Title: PF3D7_0531100 (Uncharacterized protein) in Plasmodium falciparum [Q8I3F7]

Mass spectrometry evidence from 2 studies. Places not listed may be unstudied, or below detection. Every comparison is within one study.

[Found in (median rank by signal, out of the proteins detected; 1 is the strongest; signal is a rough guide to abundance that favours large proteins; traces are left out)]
gametocytes	#3000 of 4700 (1 study)

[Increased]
DPL deletion vs wild type, day 6 [Plasmodium falciparum IGP2 gametocytes in cultured human red blood cells]: 1.8-fold (n=4)

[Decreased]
GID2 knockout vs wild type [Plasmodium falciparum parasites in cultured human red blood cells, whole cell lysate]: 3.1-fold (n=5)

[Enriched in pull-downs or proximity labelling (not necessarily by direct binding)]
PhIL1-BirA-GFP with biotin vs wild-type 3D7 with biotin [streptavidin pull-downs from Plasmodium falciparum PfPhIL1-BirA-GFP blood-stage parasites vs streptavidin pull-downs from Plasmodium falciparum 3D7 blood-stage parasites]: 10-fold (n=2)